## Xenopus laevis blm.L (DNA helicase) [A0A1L8H1D5]

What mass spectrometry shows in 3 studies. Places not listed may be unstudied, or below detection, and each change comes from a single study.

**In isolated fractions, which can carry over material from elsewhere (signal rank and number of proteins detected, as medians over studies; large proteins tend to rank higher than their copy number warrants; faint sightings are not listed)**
  egg extract, chromatin; rank 110 of 840 (2 studies, 87 to 130)

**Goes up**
  chromatin-bound proteins from sperm chromatin incubated in Xenopus laevis egg extract | UV-C (2000 J/m2) treated vs untreated sperm chromatin, both in mock-depleted extract | 1.5x (n=4)

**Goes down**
  chromatin-bound proteins from sperm chromatin incubated in Xenopus laevis egg extract | Polk depletion vs mock depletion, on UV-C treated sperm chromatin | 3.5x (n=4)

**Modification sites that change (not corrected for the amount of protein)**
  S425 phosphorylation (A0A1L8H1D5): progesterone-matured Xenopus laevis oocytes injected with HA-TRIM21 mRNA | Gwl depletion vs control antibody, 4 h after germinal vesicle breakdown | 3.7x lower (n=5)